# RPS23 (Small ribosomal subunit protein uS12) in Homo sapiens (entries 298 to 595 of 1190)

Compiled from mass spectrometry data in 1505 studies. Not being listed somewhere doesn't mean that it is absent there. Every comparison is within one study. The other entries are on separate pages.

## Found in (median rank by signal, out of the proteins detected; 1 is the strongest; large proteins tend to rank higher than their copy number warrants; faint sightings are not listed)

- embryonic stem cells [rank 610 of 7100 (6 studies, 350 to 3800)]
- bone marrow mesenchymal stem cells [rank 460 of 4000 (3 studies, 82 to 1400)]
- KURAMOCHI cells [rank 520 of 5100 (1 study)]
- embryo [rank 250 of 1200 (1 study)]
- OKF6/TERT1 cells [rank 470 of 4100 (1 study)]
- MCF7 cells [rank 460 of 4000 (37 studies, middle half 260 to 610)]
- Kasumi-1 cells [rank 490 of 4500 (3 studies, 250 to 2300)]
- frontal lobe [rank 400 of 3000 (1 study)]
- THP-1 macrophages [rank 470 of 4000 (10 studies, middle half 420 to 620)]
- metastatic tumor [rank 340 of 2100 (1 study)]
- peripheral blood leukemia cells [rank 560 of 5600 (3 studies, 540 to 660)]
- retina [rank 480 of 4100 (2 studies, 290 to 670)]
- epithelial cells [rank 400 of 2900 (1 study)]
- ascending colon [rank 360 of 2300 (1 study)]
- HEK293T cells (Homo sapiens with Severe acute respiratory syndrome coronavirus 2) [rank 550 of 5200 (1 study)]
- bone marrow-derived mesenchymal stromal cells [rank 190 of 650 (1 study)]
- EBC-1 cells [rank 640 of 7100 (1 study)]
- N/TERT keratinocytes [rank 520 of 4700 (1 study)]
- naive T cells [rank 560 of 5400 (1 study)]
- MNT-1 cells [rank 580 of 5800 (2 studies, 560 to 600)]
- OVCAR-8 cells [rank 610 of 6300 (2 studies, 130 to 1100)]
- midbrain organoids [rank 610 of 6300 (1 study)]
- LUHMES cells [rank 530 of 4700 (2 studies, 260 to 800)]
- PC-3 and PC-3M cells [rank 400 of 2600 (1 study)]
- HFFF-TERT fibroblasts (Homo sapiens with Vaccinia virus) [rank 650 of 6900 (2 studies, 560 to 730)]
- bone marrow mesenchymal progenitor cells [rank 460 of 3500 (1 study)]
- U937 cells [rank 570 of 5400 (6 studies, 270 to 1200)]
- HFFF-TERT fibroblasts [rank 650 of 6900 (2 studies, 530 to 770)]
- alveolar type 2 epithelial cells [rank 400 of 2600 (1 study)]
- differentiated neural progenitor cells [rank 610 of 5900 (1 study)]
- Ishikawa cells [rank 580 of 5400 (2 studies, 320 to 840)]
- SW1990 cells [rank 660 of 7000 (1 study)]
- neuroepithelial stem cells [rank 450 of 3200 (1 study)]
- stem cell-derived cerebral organoids [rank 590 of 5600 (1 study)]
- UMRC-2 cells [rank 390 of 2400 (1 study)]
- neuroblastoma cells [rank 410 of 2700 (2 studies, 380 to 440)]
- olfactory bulb [rank 460 of 3300 (1 study)]
- testicular peritubular cells [rank 400 of 2600 (2 studies, 390 to 420)]
- lung endothelial cells [rank 740 of 8500 (1 study)]
- prostate cancer cells [rank 550 of 4500 (4 studies, 130 to 1100)]
- astrocytes (Homo sapiens with Human immunodeficiency virus 1 with Severe acute respiratory syndrome coronavirus 2) [rank 610 of 5600 (1 study)]
- cardiac fibroblasts [rank 470 of 3200 (2 studies, 370 to 570)]
- maternal-fetal contact region [rank 290 of 1200 (1 study)]
- H4 neuroglioma cells [rank 490 of 3500 (1 study)]
- H1944 cells [rank 430 of 2700 (1 study)]
- IMR-32 cells [rank 470 of 3200 (1 study)]
- OCI cells [rank 450 of 2900 (1 study)]
- pancreatic islets [rank 570 of 4700 (3 studies, 440 to 1200)]
- MDA-MB-231-LM2 cells [rank 630 of 5600 (1 study)]
- Calu-3 cells [rank 720 of 7400 (2 studies, 170 to 1300)]
- bone marrow stromal cells [rank 450 of 2800 (2 studies, 390 to 510)]
- THP-1 macrophages (Homo sapiens with Vaccinia virus) [rank 720 of 7200 (1 study)]
- thoracic aorta [rank 700 of 6800 (1 study)]
- MDA-MB-231 cells [rank 550 of 4200 (39 studies, middle half 360 to 870)]
- MOLT-4 cells [rank 640 of 5600 (2 studies, 420 to 850)]
- HFE145 cells [rank 420 of 2400 (1 study)]
- neural stem cells [rank 790 of 8400 (2 studies, 510 to 1100)]
- tumor [rank 680 of 6200 (1 study)]
- SK-N-BE(2) cells (Homo sapiens with Human alphaherpesvirus 3) [rank 650 of 5600 (1 study)]
- CD4+ CAR-T cells [rank 620 of 5100 (1 study)]
- kidney organoids [rank 540 of 3800 (2 studies, 220 to 860)]
- 293T cells [rank 640 of 5400 (2 studies, 360 to 920)]
- Calu-3 cells (Homo sapiens with Severe acute respiratory syndrome coronavirus 2) [rank 750 of 7400 (4 studies, 160 to 1800)]
- low-grade serous ovarian cancer cells [rank 510 of 3400 (1 study)]
- SK-BR-3 cells [rank 660 of 5600 (3 studies, 330 to 1200)]
- Ewing sarcoma xenograft tumors (Homo sapiens with Mus musculus) [rank 660 of 5600 (1 study)]
- pericytes [rank 710 of 6500 (1 study)]
- myotubes [rank 440 of 2500 (3 studies, 180 to 650)]
- A549 cells (Homo sapiens with Human adenovirus C serotype 5) [rank 660 of 5600 (1 study)]
- HK-2 cells [rank 600 of 4600 (2 studies, 180 to 1000)]
- Caco-2 cells [rank 600 of 4500 (7 studies, 160 to 1100)]
- colorectal adenoma [rank 640 of 5200 (2 studies, 510 to 770)]
- OECM-1 cells [rank 730 of 6700 (1 study)]
- HaCaT cells [rank 450 of 2500 (9 studies, middle half 380 to 690)]
- LN-229 cells [rank 480 of 2900 (1 study)]
- TIG-3 cells [rank 730 of 6700 (1 study)]
- SUP-T1 cells [rank 470 of 2700 (2 studies, 320 to 610)]
- MOLT-16 cells [rank 520 of 3400 (1 study)]
- mammary xenograft tumor (Homo sapiens with Mus musculus) [rank 810 of 8100 (1 study)]
- naive B cells [rank 520 of 3300 (2 studies, 460 to 580)]
- nasal epithelium ALI culture (Homo sapiens with Severe acute respiratory syndrome coronavirus 2) [rank 590 of 4300 (1 study)]
- U2OS cells [rank 640 of 5000 (19 studies, middle half 340 to 1500)]
- ovarian clear cell carcinoma cells [rank 710 of 6100 (1 study)]
- mature scar [rank 340 of 1400 (1 study)]
- DLD-1 cells [rank 560 of 3800 (9 studies, middle half 380 to 660)]
- BT-474 cells [rank 700 of 5800 (4 studies, 230 to 2700)]
- KBM-7 cells [rank 790 of 7500 (1 study)]
- cerebral organoids [rank 670 of 5400 (9 studies, middle half 600 to 1300)]
- valve interstitial cells [rank 800 of 7600 (1 study)]
- cholangiocytes [rank 800 of 7500 (1 study)]
- H4 cells [rank 660 of 5100 (1 study)]
- iPSC-derived cardiomyocytes [rank 710 of 6000 (7 studies, 500 to 1400)]
- HSMM-C3 cells [rank 590 of 4100 (1 study)]
- pluripotent stem cell-derived neurons [rank 590 of 4100 (1 study)]
- peripheral blood AML blasts [rank 690 of 5500 (1 study)]
- AML cells [rank 710 of 5800 (4 studies, 190 to 1600)]
- bone marrow plasma cells [rank 660 of 4900 (2 studies, 650 to 660)]
- WI-38 cells [rank 470 of 2500 (1 study)]
- dermal microvascular endothelial cells [rank 770 of 6700 (2 studies, 400 to 1100)]
- tumor pericytes [rank 700 of 5600 (1 study)]
- iPSC-derived midbrain progenitor cells [rank 770 of 6700 (1 study)]
- Purkinje cells [rank 550 of 3400 (1 study)]
- ACHN cells [rank 560 of 3400 (1 study)]
- CD4+ T cells [rank 500 of 2700 (5 studies, 180 to 1700)]
- HaCaT cells (Homo sapiens with Human alphaherpesvirus 1) [rank 730 of 5800 (1 study)]
- nasal epithelium ALI culture [rank 630 of 4300 (1 study)]
- D283 Med cells [rank 940 of 9600 (1 study)]
- HFF-1 cells (Homo sapiens with Monkeypox virus) [rank 530 of 3000 (1 study)]
- fibroblasts [rank 730 of 5700 (6 studies, 160 to 2700)]
- SU-DIPGXIII cells [rank 500 of 2600 (1 study)]
- A1847 cells [rank 640 of 4400 (1 study)]
- MDA-MB-468 cells [rank 730 of 5600 (5 studies, 490 to 2200)]
- pluripotent stem cells [rank 740 of 5600 (1 study)]
- BT12 cells [rank 480 of 2400 (1 study)]
- fibroblasts (Homo sapiens with Human betaherpesvirus 5) [rank 810 of 6900 (1 study)]
- intracellular in epithelial cells (Pseudomonas aeruginosa with Homo sapiens) [rank 640 of 4200 (1 study)]
- AML blasts [rank 750 of 5800 (2 studies, 560 to 930)]
- H1688 cells [rank 460 of 2200 (1 study)]
- carotid atherosclerotic plaque [rank 660 of 4400 (1 study)]
- monocytes (Homo sapiens with Zika virus) [rank 530 of 2800 (1 study)]
- astrocytes [rank 640 of 4000 (3 studies, 520 to 1300)]
- A549 cells (Homo sapiens with Influenza B virus) [rank 740 of 5300 (1 study)]
- HPAF-II cells [rank 630 of 3800 (2 studies, 350 to 900)]
- spleen [rank 580 of 3200 (1 study)]
- subcutaneous adipose tissue [rank 710 of 4800 (2 studies, 580 to 840)]
- lung [rank 640 of 3900 (8 studies, middle half 380 to 840)]
- T-ALL cells [rank 890 of 7500 (1 study)]
- induced neurons [rank 790 of 5900 (5 studies, 500 to 1000)]
- hepatocyte spheroids [rank 580 of 3200 (3 studies, 540 to 860)]
- NB4 cells [rank 720 of 4900 (2 studies, 530 to 910)]
- articular cartilage [rank 640 of 3800 (2 studies, 310 to 970)]
- granulosa cells [rank 650 of 4000 (4 studies, 200 to 1800)]
- 2102Ep cells [rank 590 of 3200 (1 study)]
- CD3+ T cells [rank 580 of 3100 (1 study)]
- monocyte-derived macrophages [rank 690 of 4300 (9 studies, middle half 560 to 1100)]
- RH36 cells [rank 690 of 4300 (1 study)]
- distal colon [rank 420 of 1600 (1 study)]
- proximal colon [rank 420 of 1600 (1 study)]
- hTERT RPE-1 cells [rank 900 of 7100 (3 studies, 370 to 1700)]
- cultured adipocytes [rank 830 of 6000 (1 study)]
- 293T cells (Homo sapiens with Severe acute respiratory syndrome coronavirus 2) [rank 930 of 7600 (1 study)]
- glioblastoma cells [rank 650 of 3600 (7 studies, 320 to 830)]
- lung alveoli [rank 450 of 1700 (1 study)]
- hepatocytes [rank 650 of 3500 (7 studies, 460 to 1100)]
- Caki-2 cells [rank 500 of 2100 (2 studies, 350 to 640)]
- PNT1A cells [rank 790 of 5300 (1 study)]
- Capan-2 cells [rank 530 of 2400 (3 studies, 520 to 620)]
- HBEC3-KT cells [rank 740 of 4600 (1 study)]
- LS1034 cells [rank 970 of 7900 (1 study)]
- iPSC-derived macrophages [rank 740 of 4500 (4 studies, 290 to 1400)]
- pancreatic cancer cells [rank 870 of 6300 (3 studies, 72 to 1100)]
- germinal vesicle oocytes [rank 860 of 6000 (1 study)]
- MKN45 cells [rank 550 of 2400 (1 study)]
- activated CD4+ T cells [rank 650 of 3400 (1 study)]
- iPSC-derived astrocytes (Homo sapiens with JC polyomavirus) [rank 970 of 7600 (1 study)]
- CCRF-CEM cells [rank 670 of 3600 (1 study)]
- NCI-H1650 cells [rank 650 of 3300 (1 study)]
- myocardium [rank 590 of 2800 (1 study)]
- SNU-387 cells [rank 890 of 6300 (2 studies, 340 to 1400)]
- 786-O cells [rank 410 of 1400 (2 studies, 340 to 490)]
- thrombus [rank 540 of 2300 (1 study)]
- Ewing sarcoma cells [rank 960 of 7300 (1 study)]
- differentiated SH-SY5Y cells [rank 410 of 1300 (1 study)]
- B cells [rank 750 of 4400 (2 studies, 370 to 1100)]
- stem cell-derived cardiomyocyte aggregates [rank 720 of 4000 (1 study)]
- iPSC-derived neural stem cells [rank 440 of 1500 (1 study)]
- jejunal enterocytes [rank 900 of 6200 (1 study)]
- SUIT-2 cells [rank 550 of 2300 (2 studies, 360 to 740)]
- KMS-34 cells [rank 780 of 4700 (1 study)]
- iPSC-derived skeletal muscle cells [rank 390 of 1200 (1 study)]
- blastocyst [rank 880 of 5800 (1 study)]
- tonsil [rank 690 of 3600 (2 studies, 400 to 980)]
- P12-ICHIKAWA cells [rank 670 of 3300 (1 study)]
- SNU-475 cells [rank 370 of 1000 (1 study)]
- MO3.13 cells [rank 520 of 2000 (3 studies, 450 to 580)]
- HPDE cells [rank 590 of 2500 (1 study)]
- colon organoids [rank 860 of 5400 (2 studies, 520 to 1200)]
- N/TERT-1 keratinocytes [rank 970 of 6900 (1 study)]
- ECRF24 cells [rank 680 of 3300 (1 study)]
- iPSC-derived neural stem cells (Homo sapiens with Zika virus) [rank 460 of 1500 (1 study)]
- HUVEC-CS cells [rank 910 of 5900 (1 study)]
- PANC-1 and stellate cell co-culture [rank 560 of 2200 (1 study)]
- thyroid gland [rank 750 of 4000 (3 studies, 660 to 990)]
- SeAx cells [rank 700 of 3500 (1 study)]
- pericytes (Homo sapiens with Human immunodeficiency virus 1 with Severe acute respiratory syndrome coronavirus 2) [rank 960 of 6500 (1 study)]
- T2 cells [rank 820 of 4700 (1 study)]
- MKL-1 cells (Homo sapiens with Merkel cell polyomavirus) [rank 750 of 3900 (1 study)]
- A431/CCKBR cells [rank 710 of 3500 (1 study)]
- primary hepatocytes [rank 840 of 4900 (3 studies, 750 to 1100)]
- ReN-derived astrocytes [rank 580 of 2300 (1 study)]
- pericytes (Homo sapiens with Severe acute respiratory syndrome coronavirus 2) [rank 970 of 6500 (1 study)]
- cortical neurons [rank 560 of 2200 (1 study)]
- MKN cells [rank 570 of 2200 (1 study)]
- OMM2.3 cells [rank 700 of 3300 (1 study)]
- 1411H cells [rank 560 of 2100 (1 study)]
- GAMG cells [rank 1000 of 7000 (2 studies, 300 to 1700)]
- Patu-T cells [rank 640 of 2800 (1 study)]
- CD8+ T cell clones [rank 660 of 2800 (1 study)]
- DKFZ-BT40 cells [rank 930 of 5600 (1 study)]
- CD4+CCR6+ T cells [rank 870 of 5000 (1 study)]
- placental villi [rank 700 of 3200 (1 study)]
- MRC-5 cells [rank 740 of 3500 (3 studies, 420 to 1300)]
- lymph node [rank 560 of 2000 (1 study)]
- peripheral blood mononuclear cells [rank 960 of 5900 (5 studies, 260 to 2800)]
- anterior lens capsule [rank 920 of 5500 (1 study)]
- PEER cells [rank 720 of 3400 (1 study)]
- brown adipocytes [rank 690 of 3100 (1 study)]
- C1R cells [rank 600 of 2200 (1 study)]
- PL45 cells [rank 630 of 2500 (1 study)]
- ERα-CALUX cells [rank 870 of 4700 (1 study)]
- colon [rank 640 of 2500 (10 studies, middle half 290 to 880)]
- WPMY-1 cells [rank 710 of 3100 (1 study)]
- pelvis [rank 940 of 5400 (1 study)]
- adrenal gland [rank 1000 of 6300 (3 studies, 200 to 1200)]
- Caki-1 cells [rank 600 of 2200 (3 studies, 220 to 1400)]
- SW620 cells [rank 910 of 5000 (6 studies, 120 to 1500)]
- iPS cells [rank 750 of 3400 (5 studies, 400 to 870)]
- liver spheroids [rank 790 of 3700 (2 studies, 570 to 1000)]
- conventional CD4+ T cells [rank 710 of 3000 (1 study)]
- DKFZ-BT66 cells [rank 980 of 5700 (1 study)]
- SW480 and SW620 cells [rank 780 of 3700 (1 study)]
- RPMI-8226 cells [rank 910 of 4900 (3 studies, 180 to 1000)]
- MRC-5 cells (Homo sapiens with Simian adenovirus Y25 with Severe acute respiratory syndrome coronavirus 2) [rank 1000 of 5900 (1 study)]
- liver [rank 900 of 4700 (19 studies, middle half 700 to 1200)]
- glioblastoma stem cells [rank 710 of 2900 (2 studies, 520 to 900)]
- breast tumor [rank 800 of 3700 (8 studies, middle half 460 to 920)]
- iPSC-derived neural stem cells (Homo sapiens with Dengue virus) [rank 510 of 1500 (1 study)]
- iPSC-derived cardioids [rank 900 of 4600 (1 study)]
- HFFF2 cells (Homo sapiens with Human betaherpesvirus 5) [rank 1100 of 6800 (1 study)]
- honeycomb cyst airway [rank 790 of 3500 (1 study)]
- monocytes [rank 720 of 2900 (4 studies, 330 to 1100)]
- bladder cancer cell lines [rank 930 of 4900 (1 study)]
- jejunal mucosa [rank 1100 of 6400 (1 study)]
- air-liquid interface bronchial epithelial cultures (Homo sapiens with Rhinovirus C) [rank 590 of 1900 (1 study)]
- CFPAC-1 cells [rank 630 of 2200 (2 studies, 510 to 740)]
- HepaRG cells [rank 630 of 2200 (3 studies, 330 to 680)]
- gastric tumor tissue immune cells [rank 540 of 1600 (1 study)]
- HSB-2 cells [rank 780 of 3300 (1 study)]
- cortical organoids [rank 870 of 4100 (4 studies, 620 to 1500)]
- NUGC-4 cells [rank 650 of 2300 (1 study)]
- mesangial cells [rank 1100 of 6800 (1 study)]
- iPSC-derived midbrain dopaminergic neurons [rank 1100 of 6800 (2 studies, 850 to 1400)]
- 22Rv1 cells [rank 970 of 5100 (8 studies, middle half 640 to 1300)]
- HPB-ALL cells [rank 780 of 3200 (1 study)]
- NCI-H23 cells [rank 1000 of 5400 (2 studies, 160 to 1800)]
- OE33 cells [rank 920 of 4600 (2 studies, 360 to 1500)]
- skin mast cells [rank 740 of 2900 (1 study)]
- Hs 766T cells [rank 670 of 2400 (2 studies, 440 to 900)]
- cerebellar white matter [rank 410 of 890 (1 study)]
- UM-UC-3 cells [rank 880 of 4100 (2 studies, 640 to 1100)]
- MCF7 and T47D cells [rank 1200 of 7400 (1 study)]
- memory T cells [rank 1000 of 5500 (1 study)]
- umbilical cord blood [rank 650 of 2200 (1 study)]
- Panc 10.05 cells [rank 1000 of 5500 (1 study)]
- muscle-tendon tissue [rank 760 of 3000 (1 study)]
- kidney stone [rank 280 of 400 (1 study)]
- mammary gland [rank 430 of 950 (1 study)]
- urinary bladder [rank 950 of 4600 (1 study)]
- decidua [rank 610 of 1900 (1 study)]
- breast [rank 720 of 2600 (5 studies, 590 to 1700)]
- medial ganglionic eminence [rank 390 of 760 (1 study)]
- monocyte-derived dendritic cells [rank 650 of 2100 (1 study)]
- foreskin fibroblasts [rank 770 of 3000 (3 studies, 190 to 3000)]
- menstrual blood-derived mesenchymal stem cells [rank 500 of 1300 (1 study)]
- high-grade glioma [rank 830 of 3500 (2 studies, 330 to 1300)]
- bone marrow leukemic blasts [rank 660 of 2200 (1 study)]
- regulatory T cells [rank 790 of 3100 (1 study)]
- spinal cord [rank 410 of 820 (1 study)]
- endometrial stromal cells [rank 510 of 1300 (1 study)]
- induced regulatory T cells [rank 840 of 3500 (1 study)]
- HD-MB03 cells [rank 940 of 4300 (2 studies, 260 to 1600)]
- endometrial organoids [rank 470 of 1100 (1 study)]
- heart [rank 850 of 3500 (4 studies, 460 to 1100)]
- brain microvascular endothelial cells [rank 1000 of 4900 (5 studies, 660 to 1100)]
- macrophages [rank 890 of 3900 (1 study)]
- Tig120 fibroblasts [rank 840 of 3500 (1 study)]
- mature monocyte-derived dendritic cells (Homo sapiens with human herpesvirus 2) [rank 890 of 3800 (1 study)]
- striatum [rank 420 of 840 (1 study)]
- stem cell-derived islets [rank 980 of 4700 (1 study)]
- lung airway cells [rank 560 of 1500 (1 study)]
- lateral ganglionic eminence [rank 400 of 770 (1 study)]
- differentiated neurons [rank 820 of 3200 (1 study)]
- A549 cells (Homo sapiens with Simian adenovirus Y25 with Severe acute respiratory syndrome coronavirus 2) [rank 1200 of 6400 (1 study)]
- colorectal cancer organoids [rank 1200 of 6300 (2 studies, 710 to 1600)]
- pancreatic duct-like organoids [rank 1000 of 5200 (2 studies, 690 to 1400)]
- cervix [rank 310 of 460 (1 study)]
- SNU-C5 cells (Homo sapiens with Escherichia coli) [rank 1400 of 9100 (1 study)]
- CHME3 cells [rank 900 of 3800 (1 study)]
- MCF7-TR cells [rank 530 of 1300 (1 study)]
- KM12C cells [rank 1200 of 6800 (1 study)]
- 3D intestinal model (Homo sapiens with Entamoeba histolytica) [rank 520 of 1200 (1 study)]
- circulating osteoprogenitor cells [rank 790 of 2900 (1 study)]
- HepAD38 cells [rank 980 of 4400 (1 study)]
- glomerulus [rank 640 of 1800 (3 studies, 340 to 1000)]
- thymus [rank 820 of 3100 (1 study)]
- 2-cell embryo [rank 1200 of 6100 (1 study)]
- gingival crevicular fluid (Homo sapiens with microbial community) [rank 740 of 2500 (1 study)]
- RT-112 cells [rank 760 of 2600 (2 studies, 230 to 1300)]